**TG 15:0_16:1_16:1**

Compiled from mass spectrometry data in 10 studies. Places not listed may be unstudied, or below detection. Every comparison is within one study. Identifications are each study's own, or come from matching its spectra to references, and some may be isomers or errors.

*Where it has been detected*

  blood plasma (Homo sapiens) — 2 studies
  left ventricle (Homo sapiens) — 2 studies
  liver (Mus musculus) — 2 studies
  skeletal muscle (Danio rerio) — 1 study
  bone (Homo sapiens) — 1 study
  dorsolateral prefrontal cortex (Homo sapiens) — 1 study
  ear skin (Mus musculus) — 1 study